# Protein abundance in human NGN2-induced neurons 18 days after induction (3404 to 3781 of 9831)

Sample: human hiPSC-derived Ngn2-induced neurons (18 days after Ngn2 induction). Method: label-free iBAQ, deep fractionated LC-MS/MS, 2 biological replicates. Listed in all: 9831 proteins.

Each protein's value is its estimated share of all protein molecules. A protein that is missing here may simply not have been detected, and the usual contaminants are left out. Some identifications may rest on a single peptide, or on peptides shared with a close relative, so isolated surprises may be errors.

| rank | symbol | protein | share (ppm) |
| --- | --- | --- | --- |
| 3404 | THOC6 | THO complex subunit 6 | 19 |
| 3405 | MLYCD | Malonyl-CoA decarboxylase, mitochondrial | 19 |
| 3406 | RBMXL1 | RNA binding motif protein, X-linked-like-1 | 19 |
| 3407 | TOM1 | Target of Myb1 membrane trafficking protein | 19 |
| 3408 | TENM3 | Teneurin-3 | 19 |
| 3409 | HEXA | Beta-hexosaminidase subunit alpha | 19 |
| 3410 | ARFGAP3 | ADP-ribosylation factor GTPase-activating protein 3 | 19 |
| 3411 | PTEN | Phosphatidylinositol 3,4,5-trisphosphate 3-phosphatase and dual-specificity protein phosphatase PTEN | 19 |
| 3412 | SMG8 | Nonsense-mediated mRNA decay factor SMG8 | 19 |
| 3413 | APPL2 | DCC-interacting protein 13-beta | 19 |
| 3414 | PLA2G15 | Lysosomal phospholipase A and acyltransferase | 19 |
| 3415 | ARMC6 | Armadillo repeat-containing protein 6 | 19 |
| 3416 | PLCB3 | 1-phosphatidylinositol 4,5-bisphosphate phosphodiesterase beta-3 | 19 |
| 3417 | RNASEH2C | Ribonuclease H2 subunit C | 19 |
| 3418 | HPF1 | Histone PARylation factor 1 | 19 |
| 3419 | SNX17 | Sorting nexin-17 | 19 |
| 3420 | SCO1 | Protein SCO1 homolog, mitochondrial | 19 |
| 3421 | KYAT3 | Kynurenine--oxoglutarate transaminase 3 | 19 |
| 3422 | PAK1IP1 | p21-activated protein kinase-interacting protein 1 | 19 |
| 3423 | ARMC8 | Armadillo repeat-containing protein 8 | 18 |
| 3424 | SYT5 | Synaptotagmin-5 | 18 |
| 3425 | GK | Glycerol kinase | 18 |
| 3426 | GABRB3 | Gamma-aminobutyric acid receptor subunit beta-3 | 18 |
| 3427 | SNX9 | Sorting nexin-9 | 18 |
| 3428 | PUS1 | Pseudouridylate synthase 1 homolog | 18 |
| 3429 | PPWD1 | Peptidylprolyl isomerase domain and WD repeat-containing protein 1 | 18 |
| 3430 | RFTN1 | Raftlin | 18 |
| 3431 | XRCC1 | DNA repair protein XRCC1 | 18 |
| 3432 | TRAF7 | E3 ubiquitin-protein ligase TRAF7 | 18 |
| 3433 | DNAJC3 | DnaJ homolog subfamily C member 3 | 18 |
| 3434 | JAKMIP1 | Janus kinase and microtubule-interacting protein 1 | 18 |
| 3435 | POLB | DNA polymerase beta | 18 |
| 3436 | POLR3A | DNA-directed RNA polymerase III subunit RPC1 | 18 |
| 3437 | GOLGA4 | Golgin subfamily A member 4 | 18 |
| 3438 | NAGA | Alpha-N-acetylgalactosaminidase | 18 |
| 3439 | RRP9 | U3 small nucleolar RNA-interacting protein 2 | 18 |
| 3440 | GAB2 | GRB2-associated-binding protein 2 | 18 |
| 3441 | IKBIP | Inhibitor of nuclear factor kappa-B kinase-interacting protein | 18 |
| 3442 | MPDZ | Multiple PDZ domain protein | 18 |
| 3443 | CFAP20 | Cilia- and flagella-associated protein 20 | 18 |
| 3444 | MRPL45 | Large ribosomal subunit protein mL45 | 18 |
| 3445 | RASAL2 | Ras GTPase-activating protein nGAP | 18 |
| 3446 | BOLA2 | BolA-like protein 2 | 18 |
| 3447 | AVL9 | Late secretory pathway protein AVL9 homolog | 18 |
| 3448 | LEMD2 | LEM domain-containing protein 2 | 18 |
| 3449 | FLAD1 | FAD synthase | 18 |
| 3450 | BRAT1 | Integrator complex assembly factor BRAT1 | 18 |
| 3451 | SLC4A8 | Electroneutral sodium bicarbonate exchanger 1 | 18 |
| 3452 | MAP3K7 | Mitogen-activated protein kinase kinase kinase 7 | 18 |
| 3453 | ACBD5 | Acyl-CoA-binding domain-containing protein 5 | 18 |
| 3454 | AKAP1 | A-kinase anchor protein 1, mitochondrial | 18 |
| 3455 | NT5C3A | Cytosolic 5'-nucleotidase 3A | 18 |
| 3456 | ATM | Serine-protein kinase ATM | 18 |
| 3457 | RPAP3 | RNA polymerase II-associated protein 3 | 18 |
| 3458 | TIA1 | Cytotoxic granule associated RNA binding protein TIA1 | 18 |
| 3459 | DLG1 | Disks large homolog 1 | 18 |
| 3460 | RHOT2 | Mitochondrial Rho GTPase 2 | 18 |
| 3461 | CRTC1 | CREB-regulated transcription coactivator 1 | 18 |
| 3462 | SCN3B | Sodium channel regulatory subunit beta-3 | 18 |
| 3463 | CTSA | Lysosomal protective protein | 18 |
| 3464 | UBE3C | Ubiquitin-protein ligase E3C | 18 |
| 3465 | GPT2 | Alanine aminotransferase 2 | 18 |
| 3466 | SHANK2 | SH3 and multiple ankyrin repeat domains protein 2 | 18 |
| 3467 | EFNB3 | Ephrin-B3 | 18 |
| 3468 | NNAT | Neuronatin | 18 |
| 3469 | ITGA3 | Integrin alpha-3 | 18 |
| 3470 | FNTB | Protein farnesyltransferase subunit beta | 18 |
| 3471 | STK38 | Serine/threonine-protein kinase 38 | 18 |
| 3472 | KDM1B | Lysine-specific histone demethylase 2 | 18 |
| 3473 | NDRG2 | Protein NDRG2 | 18 |
| 3474 | TOP3B | DNA topoisomerase 3-beta-1 | 18 |
| 3475 | RRS1 | Ribosome biogenesis regulatory protein homolog | 18 |
| 3476 | ZC3H7A | Zinc finger CCCH domain-containing protein 7A | 18 |
| 3477 | XRN1 | 5'-3' exoribonuclease 1 | 18 |
| 3478 | MSI2 | RNA-binding protein Musashi homolog 2 | 18 |
| 3479 | CAMKK2 | Calcium/calmodulin-dependent protein kinase kinase 2 | 18 |
| 3480 | PHF2 | Lysine-specific demethylase PHF2 | 18 |
| 3481 | RB1CC1 | RB1-inducible coiled-coil protein 1 | 18 |
| 3482 | CYRIA | CYFIP-related Rac1 interactor A | 18 |
| 3483 | MGRN1 | E3 ubiquitin-protein ligase MGRN1 | 18 |
| 3484 | POLR2H | DNA-directed RNA polymerases I, II, and III subunit RPABC3 | 18 |
| 3485 | CYTH2 | Cytohesin-2 | 18 |
| 3486 | GTF2F1 | General transcription factor IIF subunit 1 | 18 |
| 3487 | UROD | Uroporphyrinogen decarboxylase | 18 |
| 3488 | NOSIP | Nitric oxide synthase-interacting protein | 18 |
| 3489 | ALS2 | Alsin | 18 |
| 3490 | MRC2 | C-type mannose receptor 2 | 18 |
| 3491 | ARIH1 | E3 ubiquitin-protein ligase ARIH1 | 18 |
| 3492 | FUT8 | Alpha-(1,6)-fucosyltransferase | 18 |
| 3493 | MAP2K7 | Dual specificity mitogen-activated protein kinase kinase 7 | 18 |
| 3494 | MYO7A | Unconventional myosin-VIIa | 18 |
| 3495 | CUL4A | Cullin-4A | 18 |
| 3496 | PLCD1 | 1-phosphatidylinositol 4,5-bisphosphate phosphodiesterase delta-1 | 18 |
| 3497 | MRPL24 | Large ribosomal subunit protein uL24m | 18 |
| 3498 | IWS1 | Protein IWS1 homolog | 18 |
| 3499 | TARS3 | Threonine--tRNA ligase 2, cytoplasmic | 18 |
| 3500 | PTPRG | Receptor-type tyrosine-protein phosphatase gamma | 18 |
| 3501 | TMX4 | Thioredoxin-related transmembrane protein 4 | 18 |
| 3502 | GNG3 | Guanine nucleotide-binding protein G(I)/G(S)/G(O) subunit gamma-3 | 18 |
| 3503 | ALG9 | Alpha-1,2-mannosyltransferase ALG9 | 18 |
| 3504 | RAP1A | Ras-related protein Rap-1A | 18 |
| 3505 | PCYOX1L | Prenylcysteine oxidase 1-like | 18 |
| 3506 | MRPL46 | Large ribosomal subunit protein mL46 | 18 |
| 3507 | LEO1 | RNA polymerase-associated protein LEO1 | 18 |
| 3508 | ARMT1 | Damage-control phosphatase ARMT1 | 18 |
| 3509 | RBM15B | Putative RNA-binding protein 15B | 18 |
| 3510 | ORC3 | Origin recognition complex subunit 3 | 18 |
| 3511 | SALL2 | Sal-like protein 2 | 18 |
| 3512 | NDUFS5 | NADH dehydrogenase [ubiquinone] iron-sulfur protein 5 | 18 |
| 3513 | QRICH1 | Transcriptional regulator QRICH1 | 18 |
| 3514 | RDH14 | Retinol dehydrogenase 14 | 18 |
| 3515 | RASSF2 | Ras association domain-containing protein 2 | 17 |
| 3516 | CYLD | Ubiquitin carboxyl-terminal hydrolase CYLD | 17 |
| 3517 | PIGS | GPI-anchor transamidase component PIGS | 17 |
| 3518 | CSNK1G3 | Casein kinase I isoform gamma-3 | 17 |
| 3519 | TSC1 | Hamartin | 17 |
| 3520 | DAGLB | Diacylglycerol lipase-beta | 17 |
| 3521 | SMNDC1 | Survival of motor neuron-related-splicing factor 30 | 17 |
| 3522 | ORC5 | Origin recognition complex subunit 5 | 17 |
| 3523 | GOLGA5 | Golgin subfamily A member 5 | 17 |
| 3524 | MRPL47 | Large ribosomal subunit protein uL29m | 17 |
| 3525 | TRIP13 | Pachytene checkpoint protein 2 homolog | 17 |
| 3526 | IFIT5 | Interferon-induced protein with tetratricopeptide repeats 5 | 17 |
| 3527 | ZMYM3 | Zinc finger MYM-type protein 3 | 17 |
| 3528 | EARS2 | Nondiscriminating glutamyl-tRNA synthetase EARS2, mitochondrial | 17 |
| 3529 | GABBR2 | Gamma-aminobutyric acid type B receptor subunit 2 | 17 |
| 3530 | ASAP2 | Arf-GAP with SH3 domain, ANK repeat and PH domain-containing protein 2 | 17 |
| 3531 | STARD3NL | STARD3 N-terminal-like protein | 17 |
| 3532 | ZNF207 | BUB3-interacting and GLEBS motif-containing protein ZNF207 | 17 |
| 3533 | MACO1 | Macoilin | 17 |
| 3534 | NUP37 | Nucleoporin Nup37 | 17 |
| 3535 | RIDA | 2-iminobutanoate/2-iminopropanoate deaminase | 17 |
| 3536 | MRPL3 | Large ribosomal subunit protein uL3m | 17 |
| 3537 | HMGN1 | Non-histone chromosomal protein HMG-14 | 17 |
| 3538 | RFC5 | Replication factor C subunit 5 | 17 |
| 3539 | ATAD2B | ATPase family AAA domain-containing protein 2B | 17 |
| 3540 | SEC61A2 | Protein transport protein Sec61 subunit alpha isoform 2 | 17 |
| 3541 | CDK4 | Cyclin-dependent kinase 4 | 17 |
| 3542 | MRPL53 | Large ribosomal subunit protein mL53 | 17 |
| 3543 | ANKRD28 | Serine/threonine-protein phosphatase 6 regulatory ankyrin repeat subunit A | 17 |
| 3544 | GTF3C2 | General transcription factor 3C polypeptide 2 | 17 |
| 3545 | MPP3 | MAGUK p55 subfamily member 3 | 17 |
| 3546 | GMPPA | Mannose-1-phosphate guanylyltransferase regulatory subunit alpha | 17 |
| 3547 | NIF3L1 | NIF3-like protein 1 | 17 |
| 3548 | TLE1 | Transducin-like enhancer protein 1 | 17 |
| 3549 | MAVS | Mitochondrial antiviral-signaling protein | 17 |
| 3550 | NDUFA11 | NADH dehydrogenase [ubiquinone] 1 alpha subcomplex subunit 11 | 17 |
| 3551 | CPPED1 | Serine/threonine-protein phosphatase CPPED1 | 17 |
| 3552 | SLC22A23 | Solute carrier family 22 member 23 | 17 |
| 3553 | EIF4ENIF1 | Eukaryotic translation initiation factor 4E transporter | 17 |
| 3554 | PLPP3 | Phospholipid phosphatase 3 | 17 |
| 3555 | ATP5IF1 | ATPase inhibitor, mitochondrial | 17 |
| 3556 | MCCC1 | Methylcrotonoyl-CoA carboxylase subunit alpha, mitochondrial | 17 |
| 3557 | UCK2 | Uridine-cytidine kinase 2 | 17 |
| 3558 | RAB33B | Ras-related protein Rab-33B | 17 |
| 3559 | KAZN | Kazrin | 17 |
| 3560 | SUMF2 | Inactive C-alpha-formylglycine-generating enzyme 2 | 17 |
| 3561 | MMAB | Corrinoid adenosyltransferase MMAB | 17 |
| 3562 | PRXL2B | Prostamide/prostaglandin F synthase | 17 |
| 3563 | PQBP1 | Polyglutamine-binding protein 1 | 17 |
| 3564 | UHRF1 | E3 ubiquitin-protein ligase UHRF1 | 17 |
| 3565 | UBXN6 | UBX domain-containing protein 6 | 17 |
| 3566 | CPVL | Probable serine carboxypeptidase CPVL | 17 |
| 3567 | SMARCD3 | SWI/SNF-related matrix-associated actin-dependent regulator of chromatin subfamily D member 3 | 17 |
| 3568 | QSER1 | Glutamine and serine-rich protein 1 | 17 |
| 3569 | MTHFD2 | Bifunctional methylenetetrahydrofolate dehydrogenase/cyclohydrolase, mitochondrial | 17 |
| 3570 | MRPS6 | Small ribosomal subunit protein bS6m | 17 |
| 3571 | PAK4 | Serine/threonine-protein kinase PAK 4 | 17 |
| 3572 | POLRMT | DNA-directed RNA polymerase, mitochondrial | 17 |
| 3573 | DVL1 | Segment polarity protein dishevelled homolog DVL-1 | 17 |
| 3574 | CHMP5 | Charged multivesicular body protein 5 | 17 |
| 3575 | NIFK | MKI67 FHA domain-interacting nucleolar phosphoprotein | 17 |
| 3576 | POGLUT2 | Protein O-glucosyltransferase 2 | 17 |
| 3577 | LRRC8A | Volume-regulated anion channel subunit LRRC8A | 17 |
| 3578 | GGPS1 | Geranylgeranyl pyrophosphate synthase | 17 |
| 3579 | RMDN1 | Regulator of microtubule dynamics protein 1 | 17 |
| 3580 | PPM1H | Protein phosphatase 1H | 17 |
| 3581 | MTX3 | Metaxin-3 | 17 |
| 3582 | YES1 | Tyrosine-protein kinase Yes | 17 |
| 3583 | PDIA5 | Protein disulfide-isomerase A5 | 17 |
| 3584 | PRPF39 | Pre-mRNA-processing factor 39 | 17 |
| 3585 | DOCK1 | Dedicator of cytokinesis protein 1 | 17 |
| 3586 | NCAPG | Condensin complex subunit 3 | 17 |
| 3587 | CNOT2 | CCR4-NOT transcription complex subunit 2 | 17 |
| 3588 | RRP1 | Ribosomal RNA processing protein 1 homolog A | 17 |
| 3589 | GET1 | Guided entry of tail-anchored proteins factor 1 | 17 |
| 3590 | SDR39U1 | Epimerase family protein SDR39U1 | 17 |
| 3591 | SMG6 | Telomerase-binding protein EST1A | 17 |
| 3592 | CHAT | Choline O-acetyltransferase | 17 |
| 3593 | ALPL | Alkaline phosphatase, tissue-nonspecific isozyme | 17 |
| 3594 | ZFYVE1 | Zinc finger FYVE domain-containing protein 1 | 17 |
| 3595 | YTHDC2 | 3'-5' RNA helicase YTHDC2 | 17 |
| 3596 | DCAF13 | DDB1- and CUL4-associated factor 13 | 17 |
| 3597 | EXOSC9 | Exosome complex component RRP45 | 17 |
| 3598 | XPO4 | Exportin-4 | 17 |
| 3599 | S100A10 | Protein S100-A10 | 17 |
| 3600 | TRIM32 | E3 ubiquitin-protein ligase TRIM32 | 17 |
| 3601 | GCLM | Glutamate--cysteine ligase regulatory subunit | 17 |
| 3602 | NOL11 | Nucleolar protein 11 | 17 |
| 3603 | COMT | Catechol O-methyltransferase | 16 |
| 3604 | PPIF | Peptidyl-prolyl cis-trans isomerase F, mitochondrial | 16 |
| 3605 | ALK | ALK tyrosine kinase receptor | 16 |
| 3606 | XPO6 | Exportin-6 | 16 |
| 3607 | GOSR2 | Golgi SNAP receptor complex member 2 | 16 |
| 3608 | ARHGEF18 | Rho guanine nucleotide exchange factor 18 | 16 |
| 3609 | LACTB | Serine beta-lactamase-like protein LACTB, mitochondrial | 16 |
| 3610 | CNTNAP4 | Contactin-associated protein-like 4 | 16 |
| 3611 | MIOS | GATOR2 complex protein MIOS | 16 |
| 3612 | DCPS | m7GpppX diphosphatase | 16 |
| 3613 | RIMS2 | Regulating synaptic membrane exocytosis protein 2 | 16 |
| 3614 | KLHL22 | Kelch-like protein 22 | 16 |
| 3615 | LTN1 | E3 ubiquitin-protein ligase listerin | 16 |
| 3616 | TRAFD1 | TRAF-type zinc finger domain-containing protein 1 | 16 |
| 3617 | TMEM70 | Transmembrane protein 70, mitochondrial | 16 |
| 3618 | RAVER1 | Ribonucleoprotein PTB-binding 1 | 16 |
| 3619 | PRKCI | Protein kinase C iota type | 16 |
| 3620 | BACH2 | Transcription regulator protein BACH2 | 16 |
| 3621 | ELAPOR2 | Endosome/lysosome-associated apoptosis and autophagy regulator family member 2 | 16 |
| 3622 | LAMTOR2 | Ragulator complex protein LAMTOR2 | 16 |
| 3623 | EXD2 | Exonuclease 3'-5' domain-containing protein 2 | 16 |
| 3624 | SH3GL3 | Endophilin-A3 | 16 |
| 3625 | MRPL17 | Large ribosomal subunit protein bL17m | 16 |
| 3626 | VARS2 | Valine--tRNA ligase, mitochondrial | 16 |
| 3627 | PPIL4 | Peptidyl-prolyl cis-trans isomerase-like 4 | 16 |
| 3628 | MCMBP | Mini-chromosome maintenance complex-binding protein | 16 |
| 3629 | FBXL18 | F-box/LRR-repeat protein 18 | 16 |
| 3630 | PIK3C2A | Phosphatidylinositol 4-phosphate 3-kinase C2 domain-containing subunit alpha | 16 |
| 3631 | CMTR1 | Cap-specific mRNA (nucleoside-2'-O-)-methyltransferase 1 | 16 |
| 3632 | GFRA2 | GDNF family receptor alpha-2 | 16 |
| 3633 | MED1 | Mediator of RNA polymerase II transcription subunit 1 | 16 |
| 3634 | NUP54 | Nucleoporin p54 | 16 |
| 3635 | MB21D2 | Nucleotidyltransferase MB21D2 | 16 |
| 3636 | AS3MT | Arsenite methyltransferase | 16 |
| 3637 | NAXE | NAD(P)H-hydrate epimerase | 16 |
| 3638 | OTULIN | Ubiquitin thioesterase otulin | 16 |
| 3639 | FAM171B | Protein FAM171B | 16 |
| 3640 | EXTL3 | Exostosin-like 3 | 16 |
| 3641 | TRMT112 | Multifunctional methyltransferase subunit TRM112-like protein | 16 |
| 3642 | ADGRL3 | Adhesion G protein-coupled receptor L3 | 16 |
| 3643 | DNAJC2 | DnaJ homolog subfamily C member 2 | 16 |
| 3644 | NACC1 | Nucleus accumbens-associated protein 1 | 16 |
| 3645 | GLRX5 | Glutaredoxin-related protein 5, mitochondrial | 16 |
| 3646 | COG6 | Conserved oligomeric Golgi complex subunit 6 | 16 |
| 3647 | DLL3 | Delta-like protein 3 | 16 |
| 3648 | UNK | RING finger protein unkempt homolog | 16 |
| 3649 | BCL2L13 | Bcl-2-like protein 13 | 16 |
| 3650 | TMEM9 | Proton-transporting V-type ATPase complex assembly regulator TMEM9 | 16 |
| 3651 | CLVS1 | Clavesin-1 | 16 |
| 3652 | SLC8A2 | Sodium/calcium exchanger 2 | 16 |
| 3653 | SORBS1 | Sorbin and SH3 domain-containing protein 1 | 16 |
| 3654 | CIP2A | Protein CIP2A | 16 |
| 3655 | RBM34 | RNA-binding protein 34 | 16 |
| 3656 | COG3 | Conserved oligomeric Golgi complex subunit 3 | 16 |
| 3657 | TTBK1 | Tau-tubulin kinase 1 | 16 |
| 3658 | ATP5ME | ATP synthase F(0) complex subunit e, mitochondrial | 16 |
| 3659 | TRAF6 | TNF receptor-associated factor 6 | 16 |
| 3660 | CHMP4A | Charged multivesicular body protein 4a | 16 |
| 3661 | CPEB4 | Cytoplasmic polyadenylation element-binding protein 4 | 16 |
| 3662 | SORL1 | Sortilin-related receptor | 16 |
| 3663 | UBQLN4 | Ubiquilin-4 | 16 |
| 3664 | GKAP1 | G kinase-anchoring protein 1 | 16 |
| 3665 | GFOD1 | Glucose-fructose oxidoreductase domain-containing protein 1 | 16 |
| 3666 | TMCO1 | Calcium load-activated calcium channel | 16 |
| 3667 | CTCF | Transcriptional repressor CTCF | 16 |
| 3668 | TMEM201 | Transmembrane protein 201 | 16 |
| 3669 | TMEM126A | Transmembrane protein 126A | 16 |
| 3670 | S100A8 | Protein S100-A8 | 16 |
| 3671 | SENP3 | Sentrin-specific protease 3 | 16 |
| 3672 | CXXC1 | CXXC-type zinc finger protein 1 | 16 |
| 3673 | PMM1 | Phosphomannomutase 1 | 16 |
| 3674 | TUT7 | Terminal uridylyltransferase 7 | 16 |
| 3675 | CHMP7 | Charged multivesicular body protein 7 | 16 |
| 3676 | UFSP2 | Ufm1-specific protease 2 | 16 |
| 3677 | PDLIM3 | PDZ and LIM domain protein 3 | 16 |
| 3678 | BIRC2 | Baculoviral IAP repeat-containing protein 2 | 16 |
| 3679 | IRF2BP2 | Interferon regulatory factor 2-binding protein 2 | 16 |
| 3680 | MOB2 | MOB kinase activator 2 | 16 |
| 3681 | ACSS2 | Acetyl-coenzyme A synthetase, cytoplasmic | 16 |
| 3682 | ATL2 | Atlastin-2 | 16 |
| 3683 | GABRG2 | Gamma-aminobutyric acid receptor subunit gamma-2 | 16 |
| 3684 | POGLUT1 | Protein O-glucosyltransferase 1 | 16 |
| 3685 | PAXX | Protein PAXX | 16 |
| 3686 | NT5DC3 | 5'-nucleotidase domain-containing protein 3 | 16 |
| 3687 | LONRF2 | LON peptidase N-terminal domain and RING finger protein 2 | 16 |
| 3688 | TRMT1 | tRNA (guanine(26)-N(2))-dimethyltransferase | 16 |
| 3689 | GUF1 | Translation factor GUF1, mitochondrial | 16 |
| 3690 | MRPL14 | Large ribosomal subunit protein uL14m | 16 |
| 3691 | FBXO41 | F-box only protein 41 | 16 |
| 3692 | CYBC1 | Cytochrome b-245 chaperone 1 | 16 |
| 3693 | P4HA1 | Prolyl 4-hydroxylase subunit alpha-1 | 16 |
| 3694 | AKAP8L | A-kinase anchor protein 8-like | 16 |
| 3695 | RARS2 | Probable arginine--tRNA ligase, mitochondrial | 16 |
| 3696 | BCL2L1 | Bcl-2-like protein 1 | 16 |
| 3697 | MOV10 | Helicase MOV-10 | 16 |
| 3698 | BRIX1 | Ribosome biogenesis protein BRX1 homolog | 16 |
| 3699 | CHUK | Inhibitor of nuclear factor kappa-B kinase subunit alpha | 16 |
| 3700 | TRUB1 | Pseudouridylate synthase TRUB1 | 16 |
| 3701 | TMX2 | Thioredoxin-related transmembrane protein 2 | 16 |
| 3702 | DIRAS2 | GTP-binding protein Di-Ras2 | 16 |
| 3703 | WDR75 | WD repeat-containing protein 75 | 16 |
| 3704 | PLXNC1 | Plexin-C1 | 16 |
| 3705 | TBC1D17 | TBC1 domain family member 17 | 16 |
| 3706 | GOLGA7 | Golgin subfamily A member 7 | 15 |
| 3707 | RABGAP1L | Rab GTPase-activating protein 1-like, isoform 10 | 15 |
| 3708 | GLMN | Glomulin | 15 |
| 3709 | BCKDHA | 2-oxoisovalerate dehydrogenase subunit alpha, mitochondrial | 15 |
| 3710 | CIT | Citron Rho-interacting kinase | 15 |
| 3711 | RBM33 | RNA-binding protein 33 | 15 |
| 3712 | MED17 | Mediator of RNA polymerase II transcription subunit 17 | 15 |
| 3713 | TRMT6 | tRNA (adenine(58)-N(1))-methyltransferase non-catalytic subunit TRM6 | 15 |
| 3714 | DPYS | Dihydropyrimidinase | 15 |
| 3715 | PWP2 | Periodic tryptophan protein 2 homolog | 15 |
| 3716 | CORO2A | Coronin-2A | 15 |
| 3717 | MYLK3 | Myosin light chain kinase 3 | 15 |
| 3718 | DNAJA3 | DnaJ homolog subfamily A member 3, mitochondrial | 15 |
| 3719 | GRM2 | Metabotropic glutamate receptor 2 | 15 |
| 3720 | CDC123 | Translation initiation factor eIF2 assembly protein | 15 |
| 3721 | RBMS1 | RNA-binding motif, single-stranded-interacting protein 1 | 15 |
| 3722 | TRAPPC10 | Trafficking protein particle complex subunit 10 | 15 |
| 3723 | NTF3 | Neurotrophin-3 | 15 |
| 3724 | JAM3 | Junctional adhesion molecule C | 15 |
| 3725 | FERRY3 | Ferry endosomal RAB5 effector complex subunit 3 | 15 |
| 3726 | TCP11L1 | T-complex protein 11-like protein 1 | 15 |
| 3727 | MRPS26 | Small ribosomal subunit protein mS26 | 15 |
| 3728 | DISP2 | Protein dispatched homolog 2 | 15 |
| 3729 | CDK2 | Cyclin-dependent kinase 2 | 15 |
| 3730 | EHD3 | EH domain-containing protein 3 | 15 |
| 3731 | SCAI | Protein SCAI | 15 |
| 3732 | TSPAN3 | Tetraspanin-3 | 15 |
| 3733 | PDCD10 | Programmed cell death protein 10 | 15 |
| 3734 | ADAM11 | Disintegrin and metalloproteinase domain-containing protein 11 | 15 |
| 3735 | USP32 | Ubiquitin carboxyl-terminal hydrolase 32 | 15 |
| 3736 | RANBP9 | Ran-binding protein 9 | 15 |
| 3737 | RCL1 | RNA 3'-terminal phosphate cyclase-like protein | 15 |
| 3738 | MRPL49 | Large ribosomal subunit protein mL49 | 15 |
| 3739 | FAM120B | Constitutive coactivator of peroxisome proliferator-activated receptor gamma | 15 |
| 3740 | POFUT2 | GDP-fucose protein O-fucosyltransferase 2 | 15 |
| 3741 | SLC12A5 | Solute carrier family 12 member 5 | 15 |
| 3742 | BLTP3A | Bridge-like lipid transfer protein family member 3A | 15 |
| 3743 | WASF3 | Actin-binding protein WASF3 | 15 |
| 3744 | TIMM10 | Mitochondrial import inner membrane translocase subunit Tim10 | 15 |
| 3745 | SLC8A1 | Sodium/calcium exchanger 1 | 15 |
| 3746 | SGIP1 | SH3-containing GRB2-like protein 3-interacting protein 1 | 15 |
| 3747 | GYG1 | Glycogenin-1 | 15 |
| 3748 | NCBP3 | Nuclear cap-binding protein subunit 3 | 15 |
| 3749 | CHID1 | Chitinase domain-containing protein 1 | 15 |
| 3750 | ANAPC5 | Anaphase-promoting complex subunit 5 | 15 |
| 3751 | ARL2BP | ADP-ribosylation factor-like protein 2-binding protein | 15 |
| 3752 | ITGB8 | Integrin beta-8 | 15 |
| 3753 | RIF1 | Telomere-associated protein RIF1 | 15 |
| 3754 | COX6A1 | Cytochrome c oxidase subunit 6A1, mitochondrial | 15 |
| 3755 | PXN | Paxillin | 15 |
| 3756 | HGH1 | Protein HGH1 homolog | 15 |
| 3757 | MAIP1 | m-AAA protease-interacting protein 1, mitochondrial | 15 |
| 3758 | SDAD1 | Protein SDA1 homolog | 15 |
| 3759 | PDE10A | cAMP and cAMP-inhibited cGMP 3',5'-cyclic phosphodiesterase 10A | 15 |
| 3760 | HIBADH | 3-hydroxyisobutyrate dehydrogenase, mitochondrial | 15 |
| 3761 | CARMIL3 | Capping protein, Arp2/3 and myosin-I linker protein 3 | 15 |
| 3762 | RTN4IP1 | NAD(P)H oxidoreductase RTN4IP1, mitochondrial | 15 |
| 3763 | OSBPL11 | Oxysterol-binding protein-related protein 11 | 15 |
| 3764 | THNSL1 | Threonine synthase-like 1 | 15 |
| 3765 | RMND1 | Required for meiotic nuclear division protein 1 homolog | 15 |
| 3766 | MAP7D2 | MAP7 domain-containing protein 2 | 15 |
| 3767 | CPS1 | Carbamoyl-phosphate synthase [ammonia], mitochondrial | 15 |
| 3768 | POLR2I | DNA-directed RNA polymerase II subunit RPB9 | 15 |
| 3769 | NCOA2 | Nuclear receptor coactivator 2 | 15 |
| 3770 | ISCU | Iron-sulfur cluster assembly enzyme ISCU | 15 |
| 3771 | INTS13 | Integrator complex subunit 13 | 15 |
| 3772 | SH3GL2 | Endophilin-A1 | 15 |
| 3773 | TSPAN7 | Tetraspanin-7 | 15 |
| 3774 | INPPL1 | Phosphatidylinositol 3,4,5-trisphosphate 5-phosphatase 2 | 15 |
| 3775 | CAPN7 | Calpain-7 | 15 |
| 3776 | SDC3 | Syndecan-3 | 15 |
| 3777 | STXBP5 | Syntaxin-binding protein 5 | 15 |
| 3778 | GAR1 | H/ACA ribonucleoprotein complex subunit 1 | 15 |
| 3779 | AP3M2 | AP-3 complex subunit mu-2 | 15 |
| 3780 | FN1 | Fibronectin | 15 |
| 3781 | EMC6 | ER membrane protein complex subunit 6 | 15 |